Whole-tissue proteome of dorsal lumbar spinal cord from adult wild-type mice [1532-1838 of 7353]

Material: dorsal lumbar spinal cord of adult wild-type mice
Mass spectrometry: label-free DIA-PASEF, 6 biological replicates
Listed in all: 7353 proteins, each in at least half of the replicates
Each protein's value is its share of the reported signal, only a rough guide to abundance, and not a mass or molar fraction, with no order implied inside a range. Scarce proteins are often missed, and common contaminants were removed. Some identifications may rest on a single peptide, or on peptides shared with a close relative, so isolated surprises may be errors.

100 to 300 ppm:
Abr
Alyref
Arhgap1
Arhgap26
Asl
Bri3bp
Cacna2d1
Cacna2d2
Caskin1
Ccdc92
Chmp3
Chmp6
Clic1
Clptm1
Cops6
Cplx2
Cse1l
Cstb
Dst
Elavl2/Elavl3/Elavl4
Elavl3
Entpd2
Epm2aip1
Ewsr1
Fam149b1
Fam177a1
Fam210a
Fn3krp
Ggt7
Guk1
Hcn2
Hebp1
Hgs
Hint3
Hnrnpll
Hspa1a/Hspa1b
Kbtbd11
Kctd12
Kiaa0513
Kif5c
Lamb2
Lgalsl
Lrrc8a
M6pr
Map7d1
Mat2b
Mettl14
Mpp1
Mpp2
Mras
Myh11/Myh9
Naxd
Ndrg3
Nif3l1
Nrxn3
Nucb1
Pafah1b3
Pcca
Pgbd5
Pls1/Pls3
Prps1/Prps2
Ptk2
Qki
Rab4b
Rars1
Rpn2
Rps23
Scg2
Setdb1
Slc30a3
Slc6a17
Srsf3
Tbc1d17
Thop1
Tmpo
Tmx4
Tpd52
Uba5
Uqcc2
Vps37a

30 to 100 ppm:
Aamdc
Abce1
Abhd10
Ablim2
Acaa1a
Acot1/Acot2
Adss2
Afg3l2
Ak5
Apeh
Api5
Arcn1
Arl2
Armc10
Armh3
Arrb1
Asah1
Atp12a
Atp6ap2
Bcam
Bicd2
Btf3
Ca3
Cacng2
Cadm1
Calu
Camk1d
Camkk1
Cap2
Caprin1
Carhsp1
Cars1
Cavin1
Cd59a
Cdh13
Cdh2
Cisd3
Clasp1
Clu
Cmas
Col1a2
Comtd1
Copb2
Cops7a
Cox7b
Cpne1
Cpt2
Crkl
Cryz
Ctnna1/Ctnna2
Cul1
Cul2
Cul3
Cul5
Cyb5r1
Dazap1
Dctn5
Ddost
Ddx6
Dip2a
Dip2b
Dmxl1
Dnaja1
Dync2h1
Eif2s3x
Eif3c
Eif3e
Eif3k
Eif4a3
Eif6
Eipr1
Elp1
Emc2
Enoph1
Ephx1
Eps15
Eri3
Erlin2
Exog
Fahd1
Fam162a
Fam169a
Farsb
Fdft1
Fkbp1b
Flt1/Kit/Mapk1/…
Fn3k
Fsd1
Gaa
Gc
Ggct
Gnb4
Gnpda2
Gns
Gpt
Gria1
Gria2
Gspt1/Gspt2
Gsr
Hdgf
Hdgfl3
Hexb
Hsd17b8
Hsdl1
Hspg2
Htra2
Ilf2
Ilf3
Impdh2
Isca1
Iscu
Isoc1
Itih5
Lrrc57
Lypla1
Magi1
Map1lc3b
Mark1/Mark2/Mark3/…
Mccc1
Mccc2
Mettl26
Mrrf
Mt-Cyb
Mtfp1
Mthfd1l
Nceh1
Nckipsd
Ndufv3
Nfs1
Nit2
Nlgn1/Nlgn2
Nlgn2/Nlgn3/Nlgn4l
Nova1
Nt5dc3
Nudt2
Pak3
Pcbd1
Pcyox1
Pdap1
Pdcd10
Pdcd5
Pdlim1
Pdyn
Pgls
Pgm3
Pitpnb
Plcb1
Plekhb1
Plxna1
Pnp
Por
Ppfia3
Ppm1a/Ppm1b
Ppm1e
Ppp1r9b
Ppp2r5c
Ppp3cb
Prepl
Prmt5
Psap
Psmc6
Psmd1
Psmd14
Psmd4
Psmd6
Rab3b
Rab4a
Rabggtb
Rad23b
Rap1gap
Rap1gap2
Rer1
Rgs7
Rheb
Rnpep
Rpl37a
Ryr2
S100a6
Scai
Scrn3
Selenbp1
Serinc5
Serpina1a/Serpina1c
Serpina1e
Sgip1
Sgta
Sh3bgrl
Shd
Shisa4
Sik3
Slc27a4
Slc38a3
Slc44a2
Slc7a14
Slc8a2
Slc9a1
Snd1
Snrnp70
Snrpd1
Snx27
Sparcl1
Srcin1
Srprb
Stom
Synj2bp
Syt7
Tfam
Thnsl1
Tigar
Timm29
Timm50
Tjp2
Tmem160
Tmem33
Tomm20
Tomm34
Tsr2
Ube2d3
Ubxn1
Ufc1
Uqcrh
Vps13c
Vps26a
Vta1
Wdr37
Xpo1
Zadh2